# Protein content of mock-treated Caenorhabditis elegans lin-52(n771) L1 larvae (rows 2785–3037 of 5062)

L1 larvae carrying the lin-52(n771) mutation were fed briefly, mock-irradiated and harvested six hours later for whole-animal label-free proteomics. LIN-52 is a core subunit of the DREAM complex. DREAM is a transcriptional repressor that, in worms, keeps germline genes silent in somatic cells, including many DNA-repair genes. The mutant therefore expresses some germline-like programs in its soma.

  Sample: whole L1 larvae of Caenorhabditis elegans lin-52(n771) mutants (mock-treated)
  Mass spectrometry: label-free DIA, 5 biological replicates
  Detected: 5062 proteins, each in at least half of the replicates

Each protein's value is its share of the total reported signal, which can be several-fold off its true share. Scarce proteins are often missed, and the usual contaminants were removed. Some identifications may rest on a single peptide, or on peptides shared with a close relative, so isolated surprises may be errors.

| Gene name | Description | Amount (ppm) |
| --- | --- | --- |
| C30H6.8 | protein-disulfide reductase | 35 |
| CELE_F11G11.5 | Membrane protein BRI3 | 35 |
| tram-1 | Translocating chain-associated membrane protein | 35 |
| CELE_F25H9.7 | Succinate dehydrogenase assembly factor 3 | 35 |
| mrpl-36 | Ribosomal protein | 35 |
| C12D12.1 | IgGFc_binding domain-containing protein | 35 |
| CELE_T21F4.1 | Uncharacterized protein | 35 |
| CELE_M04C9.3 | Pyroglutamyl-peptidase 1 | 35 |
| C46E1.3 | IRG-type G domain-containing protein | 35 |
| mec-17 | Alpha-tubulin N-acetyltransferase 1 | 35 |
| fkh-7 | ForKHead transcription factor family | 35 |
| CELE_Y50D4B.1 | PB1 domain-containing protein | 35 |
| dxbp-1 | Downstream of XBP-1 | 35 |
| spas-1 | Spastin homolog | 35 |
| acbp-5 | Acyl-Coenzyme A Binding Protein | 35 |
| CELE_T07E3.3 | DSBA-like thioredoxin domain-containing protein | 35 |
| CELE_F54C9.3 | Ovule protein | 35 |
| CELE_Y17G7B.17 | Myeloid leukemia factor | 35 |
| eat-4 | Probable vesicular glutamate transporter eat-4 | 35 |
| pgp-5 | P-GlycoProtein related | 35 |
| CELE_F55G11.4 | CUB-like domain-containing protein | 35 |
| mif-2 | MIF-like protein mif-2 | 35 |
| C23H5.8 | Reelin domain-containing protein | 35 |
| ekl-6 | RTP1_C1 domain-containing protein | 35 |
| memo-1 | Protein memo-1 homolog | 35 |
| C55A6.12 | THAP4-like heme-binding beta-barrel domain-containing protein | 35 |
| tost-1 | Protein tost-1 | 35 |
| C04F5.8 | tRNA (guanine(46)-N(7))-methyltransferase | 35 |
| CELE_T24B8.5 | ShKT domain-containing protein | 35 |
| kcmf-1 | E3 ubiquitin-protein ligase kcmf-1 | 35 |
| aex-6 | small monomeric GTPase | 35 |
| cogc-3 | Conserved Oligomeric Golgi (COG) Component | 35 |
| CELE_R08D7.4 | Complex 1 LYR protein domain-containing protein | 35 |
| CELE_K02F6.7 | Tudor domain-containing protein | 35 |
| CELE_F29B9.1 | Protein-lysine N-methyltransferase CELE_F29B9.1 | 35 |
| laat-1 | Lysosomal amino acid transporter 1 | 35 |
| dgk-1 | Diacylglycerol kinase | 35 |
| ttr-28 | TransThyretin-Related family domain | 34 |
| CELE_F01D5.3 | ShKT domain-containing protein | 34 |
| ppw-2 | Piwi-like protein | 34 |
| CELE_F48A11.4 | F-box associated domain-containing protein | 34 |
| sgn-1 | SarcoGlycaN | 34 |
| pcm-1 | Protein-L-isoaspartate O-methyltransferase | 34 |
| CELE_F19H8.2 | ShKT domain-containing protein | 34 |
| CELE_F01D5.5 | ShKT domain-containing protein | 34 |
| CELE_Y52B11A.10 | MI domain-containing protein | 34 |
| inst-1 | INtegrator complex SubuniT 1 homolog | 34 |
| B0280.13 | WH1 domain-containing protein | 34 |
| CELE_Y51H7C.5 | Fe2OG dioxygenase domain-containing protein | 34 |
| CELE_F40F12.7 | CBP/p300 homolog | 34 |
| hrpu-1 | Heterogeneous nuclear RibonucleoProtein U | 34 |
| CELE_F39H11.1 | Craniofacial development protein 1 | 34 |
| amx-2 | AMine oXidase family | 34 |
| CELE_Y110A7A.9 | WD repeat-containing protein 11 | 34 |
| aspm-1 | Calponin-homology (CH) domain-containing protein | 34 |
| C01G10.7 | Citramalyl-CoA lyase, mitochondrial | 34 |
| CELE_Y57G11C.43 | Protein KTI12 homolog | 34 |
| CELE_R05D11.5 | Transmembrane protein 208 | 34 |
| C33H5.8 | RNA polymerase II-associated protein 3 | 34 |
| C27F2.9 | JmjC domain-containing protein | 34 |
| pqn-21 | Prion-like-(Q/N-rich)-domain-bearing protein | 34 |
| CELE_Y37E11AL.3 | Retrotransposon gag protein | 34 |
| nlp-9 | Neuropeptide-Like Protein | 34 |
| CELE_K03B4.1 | Seryl-tRNA synthetase | 34 |
| btbd-10 | BTB/POZ Domain-containing protein homolog | 34 |
| unc-75 | RRM domain-containing protein | 34 |
| CELE_Y47H9C.8 | NACHT_N domain-containing protein | 34 |
| inso-1 | INSOmniac (Drosophila sleep affecting) homolog | 34 |
| chd-1 | Chromodomain and Helicase Domain protein | 34 |
| tra-4 | Zinc finger protein tra-4 | 34 |
| CELE_F32A7.4 | Methyltransferase-like protein 17, mitochondrial | 34 |
| szy-20 | Suppressor of zyg-1 protein 20 | 34 |
| pri-1 | DNA primase small subunit | 34 |
| ekl-4 | DNA methyltransferase 1-associated protein 1 | 34 |
| CELE_T05H4.4 | NADH-cytochrome b5 reductase | 34 |
| C18A11.3 | DUF4309 domain-containing protein | 33 |
| CELE_F54C9.9 | Protein KRI1 homolog | 33 |
| math-4 | MATH (Meprin-associated Traf homology) domain containing | 33 |
| CELE_T10B10.3 | RUN domain-containing protein | 33 |
| mel-11 | cGMP-dependent protein kinase interacting domain-containing protein | 33 |
| CELE_Y50D4C.5 | Drf_GBD domain-containing protein | 33 |
| set-29 | SET (Trithorax/polycomb) domain containing | 33 |
| rgs-4 | Regulator of G protein Signaling | 33 |
| CELE_F28H1.4 | MARVEL domain-containing protein | 33 |
| lact-3 | Beta-LACTamase domain containing | 33 |
| CELE_T08A11.1 | DEP domain-containing protein | 33 |
| C55A6.7 | DeHydrogenases, Short chain | 33 |
| rfc-1 | RFC (DNA replication factor) family | 33 |
| metl-2 | MEthylTransferase Like | 33 |
| CELE_ZC8.6 | Phosphatidylinositol 4-kinase type 2 | 33 |
| sft-1 | SURF1-like protein | 33 |
| gst-31 | Glutathione S-Transferase | 33 |
| era-1 | Embryonic mRna (mRNA) Anterior | 33 |
| ipla-6 | Intracelllar PhosphoLipase A family | 33 |
| vps-15 | Related to yeast Vacuolar Protein Sorting factor | 33 |
| C27D6.12 | Secreted protein | 33 |
| phip-1 | Protein HIstidine Phosphatase | 33 |
| aipr-1 | Aryl hydrocarbon receptor Interacting Protein (AIP) Related | 33 |
| CELE_R02C2.7 | DUF4440 domain-containing protein | 33 |
| C14B1.8 | FGFR1 oncogene partner 2 homolog | 33 |
| set-26 | Histone-lysine N-methyltransferase set-26 | 33 |
| epg-7 | Ectopic P Granules | 33 |
| nhx-2 | Na(+)/H(+) exchanger protein 2 | 33 |
| col-42 | COLlagen | 33 |
| dhcr-24 | Delta(24)-sterol reductase homolog dhcr-24 | 33 |
| CELE_R05D11.4 | Probable ATP-dependent RNA helicase DDX52 | 33 |
| CELE_F13G3.7 | SLC (SoLute Carrier) homolog | 33 |
| CELE_Y39A3CL.3 | C4-dicarboxylate ABC transporter | 33 |
| CELE_Y37E11AL.6 | GPS domain-containing protein | 33 |
| CELE_F17C11.10 | WDHD1/CFT4 second beta-propeller domain-containing protein | 33 |
| tag-232 | Phosphofurin acidic cluster sorting protein 2 | 33 |
| pqn-89 | Prion-like-(Q/N-rich)-domain-bearing protein | 33 |
| acl-11 | ACyLtransferase-like | 32 |
| CELE_F32B5.7 | VWFD domain-containing protein | 32 |
| CELE_D2023.6 | ABC1 atypical kinase-like domain-containing protein | 32 |
| herc-1 | HECT and RCC domain E3 ubiquitin ligase | 32 |
| CELE_R02D3.4 | Protein asunder | 32 |
| CELE_Y39H10A.6 | CTLH domain-containing protein | 32 |
| CELE_F19B10.1 | FAM192A_Fyv6_N domain-containing protein | 32 |
| CELE_W09G3.7 | Williams-Beuren syndrome chromosomal region 16 protein | 32 |
| CELE_H24K24.2 | DUF2428 domain-containing protein | 32 |
| klp-19 | Kinesin-like protein klp-19 | 32 |
| CELE_Y48G10A.2 | E3 ubiquitin-protein ligase UBR7 | 32 |
| CELE_Y105E8A.8 | WD_REPEATS_REGION domain-containing protein | 32 |
| clec-10 | C-type LECtin | 32 |
| C24H11.5 | Gem-associated protein 7 | 32 |
| CELE_DC2.5 | DeHydrogenases, Short chain | 32 |
| dnj-17 | DNaJ domain (Prokaryotic heat shock protein) | 32 |
| CELE_ZK1127.3 | Uncharacterized protein | 32 |
| spat-3 | E3 ubiquitin-protein ligase RING2 homolog spat-3 | 32 |
| pll-1 | Phosphoinositide phospholipase C | 32 |
| C01H6.8 | Sensitive to high expression protein 9, mitochondrial | 32 |
| magi-1 | MAGI (Membrane Associated Guanylate kinase Inverted) homolog | 32 |
| CELE_F53B3.3 | CLASP_N domain-containing protein | 32 |
| rabn-5 | RABaptiN (Rab effector) | 32 |
| set-30 | SET (Trithorax/polycomb) domain containing | 32 |
| unc-34 | WH1 domain-containing protein | 32 |
| irg-3 | Infection Response protein | 32 |
| CELE_F33C8.4 | KIF-binding protein | 32 |
| CELE_Y69H2.7 | ATP-dependent DNA helicase | 32 |
| sut-1 | SUppressor of Tau pathology | 32 |
| lin-65 | LIN-65L | 32 |
| thoc-2 | THO Complex (Transcription factor/nuclear export) subunit | 32 |
| CELE_F09E5.11 | Transmembrane protein 199 | 32 |
| exc-5 | Putative GDP-GTP exchange factor | 32 |
| CELE_F45F2.9 | 5'-deoxynucleotidase HDDC2 | 32 |
| CELE_Y92H12A.2 | E3 ubiquitin-protein ligase | 32 |
| snt-4 | SyNapTotagmin | 32 |
| CELE_Y67D8C.3 | Inappropriate Vulval cell Proliferation Homolog | 32 |
| CELE_Y18H1A.4 | Histidine phosphatase family protein | 32 |
| CELE_F17A9.5 | NADH:flavin oxidoreductase/NADH oxidase N-terminal domain-containing protein | 32 |
| pdp-1 | Pyruvate Dehydrogenase Phosphatase homolog | 32 |
| CELE_F58H1.7 | Prohormone-4 | 32 |
| epg-9 | Ectopic P Granules | 32 |
| CELE_Y105E8A.3 | Proton-coupled zinc antiporter SLC30A5 | 31 |
| ptb-1 | PTB (HnRNP) homolog | 31 |
| CELE_F17H10.2 | MARVEL domain-containing protein | 31 |
| ugt-2 | UDP-GlucuronosylTransferase | 31 |
| pmp-4 | Peroxisomal Membrane Protein related | 31 |
| CELE_Y92H12BL.5 | diphosphoinositol-polyphosphate diphosphatase | 31 |
| tag-296 | Uncharacterized protein | 31 |
| ppfr-1 | Serine/threonine-protein phosphatase 4 regulatory subunit 1 | 31 |
| CELE_F32B6.3 | Pre-mRNA-splicing factor 18 | 31 |
| CELE_Y20F4.4 | C2H2-type domain-containing protein | 31 |
| exc-9 | Cysteine-rich protein 1 | 31 |
| fusm-2 | Mitochondrial elongation factor G2 | 31 |
| CELE_F25H2.6 | Ceramide transfer protein | 31 |
| CELE_Y67D8A.2 | Phosphorylase b kinase regulatory subunit | 31 |
| C39E9.12 | SAP domain-containing protein | 31 |
| mboa-3 | Lysophospholipid acyltransferase | 31 |
| tag-65 | SR-related CTD associated factor 6 | 31 |
| dmd-6 | DM (Doublesex/MAB-3) Domain family | 31 |
| immp-1 | Inner Mitochondrial Membrane Protease | 31 |
| slo-1 | Calcium-activated potassium channel slo-1 | 31 |
| tba-5 | Tubulin alpha chain | 31 |
| zyg-8 | Serine/threonine-protein kinase zyg-8 | 31 |
| yars-2 | Tyrosine--tRNA ligase | 31 |
| CELE_F28C1.1 | Suppressor of white apricot N-terminal domain-containing protein | 31 |
| CELE_K11D2.5 | Mitochondrial transcription termination factor family protein | 31 |
| CELE_F47B7.2 | Sulfhydryl oxidase | 30 |
| abhd-3.1 | ABHydrolase Domain containing homolog | 30 |
| CELE_K11D12.7 | BPTI/Kunitz inhibitor domain-containing protein | 30 |
| CELE_K02D10.1 | Glycerol-3-phosphate phosphatase | 30 |
| CELE_Y49E10.18 | Fungal lipase-type domain-containing protein | 30 |
| osm-7 | Uncharacterized protein | 30 |
| cdr-7 | CaDmium Responsive | 30 |
| tre-3 | Trehalase | 30 |
| CELE_F57C9.4 | C2H2-type domain-containing protein | 30 |
| tgn-38 | Trans-Golgi Network protein homolog | 30 |
| glo-1 | Gut granule LOss | 30 |
| CELE_Y70G10A.3 | Solute carrier organic anion transporter family member | 30 |
| PRL-1 | Putative prenylated protein tyrosine phosphatase | 30 |
| CELE_F36A2.2 | tRNA-dihydrouridine(16/17) synthase [NAD(P)(+)] | 30 |
| ari-1.1 | E3 ubiquitin-protein ligase ari-1.1 | 30 |
| CELE_F48C1.5 | DET1- and DDB1-associated protein 1 | 30 |
| CELE_K04F10.3 | Vacuolar protein sorting-associated protein 28 homolog | 30 |
| CELE_Y47G6A.19 | Zinc carboxypeptidase A 1 | 30 |
| CELE_K07E3.1 | Bromo domain-containing protein | 30 |
| CELE_T12B3.4 | MOB kinase activator-like 3 | 30 |
| syd-9 | Zinc finger protein syd-9 | 30 |
| dus-2 | DihydroUridine Synthase two homolog | 30 |
| psf-3 | PSF (Yeast Partner of Sld Five) conserved replication factor, GINS complex | 30 |
| sql-1 | Suppressor of gpa-3QL dye-filling defect | 30 |
| CELE_Y71H2AM.9 | Proton-coupled zinc antiporter SLC30A9, mitochondrial | 30 |
| CELE_Y17G7B.3 | hydroxyacylglutathione hydrolase | 30 |
| CELE_Y57G11C.33 | Ras modification protein ERF4 | 30 |
| CELE_R08F11.1 | Non-lysosomal glucosylceramidase | 30 |
| CELE_F42A10.7 | MD-2-related lipid-recognition domain-containing protein | 30 |
| CELE_Y48C3A.20 | tRNA pseudouridine(55) synthase | 30 |
| clec-83 | C-type LECtin | 30 |
| cogc-5 | Conserved Oligomeric Golgi (COG) Component | 30 |
| pcaf-1 | P300/CBP Associated Factor homolog | 30 |
| rpoa-12 | DNA-directed RNA polymerase subunit | 30 |
| fmo-3 | Flavin-containing monooxygenase | 29 |
| CELE_F19C7.2 | Serine protease K12H4.7 | 29 |
| trpp-5 | TRansport Protein Particle | 29 |
| CELE_F25F8.1 | B box-type domain-containing protein | 29 |
| cutl-10 | CUTiclin-Like | 29 |
| CELE_F19F10.12 | Beta-Casp domain-containing protein | 29 |
| impk-1 | Kinase | 29 |
| clec-150 | C-type LECtin | 29 |
| npp-26 | Nuclear Pore complex Protein | 29 |
| CELE_Y38E10A.24 | Complex I-B12 | 29 |
| gfl-1 | YEATS domain-containing protein | 29 |
| CELE_F33H2.2 | Protein FAM91A1 | 29 |
| lin-37 | Uncharacterized protein | 29 |
| CELE_T19C4.1 | Secretory carrier membrane protein | 29 |
| rsbp-1 | R-Seven Binding Protein (R7BP) homolog | 29 |
| taf-4 | Transcription initiation factor TFIID subunit 4 | 29 |
| ztf-6 | Zinc finger protein ztf-6 | 29 |
| elks-1 | Mammalian ELKS/CAST/ERC/Rab6 interacting protein homolog | 29 |
| reps-1 | REPS (RalBP1-associated Eps domain-containing protein) homolog | 29 |
| ttr-53 | TransThyretin-Related family domain | 29 |
| ubh-1 | Ubiquitin carboxyl-terminal hydrolase | 29 |
| C26C6.9 | GOLD domain-containing protein | 29 |
| CELE_T02E9.5 | Secreted protein | 29 |
| CELE_F53B3.5 | Conserved plasma membrane protein | 29 |
| fbxc-52 | F-box C protein | 29 |
| lin-10 | Protein lin-10 | 29 |
| CELE_F54D8.6 | C2H2-type domain-containing protein | 29 |
| CELE_W04D2.4 | C2H2-type domain-containing protein | 29 |
| pgp-14 | P-glycoprotein 14 | 29 |
| CELE_ZK154.5 | Flocculation protein FLO11-like | 29 |
| CELE_R13A5.9 | Major facilitator superfamily associated domain-containing protein | 29 |
| CELE_Y75B8A.8 | ARC105/Med15 mediator subunit C-terminal domain-containing protein | 29 |
| CELE_ZC13.1 | RING-type domain-containing protein | 29 |
| CELE_F55G11.2 | CUB-like domain-containing protein | 29 |
| CELE_F02H6.2 | DUF4200 domain-containing protein | 29 |
| CELE_ZK742.3 | NADH:flavin oxidoreductase/NADH oxidase N-terminal domain-containing protein | 29 |
| CELE_T04F8.7 | SH3 domain-containing protein | 29 |
| CELE_F10C2.5 | alpha-1,2-Mannosidase | 29 |
| CELE_F32D8.4 | PIH1 N-terminal domain-containing protein | 29 |
| mics-1 | Mitochondrial scaffolding protein 1 | 29 |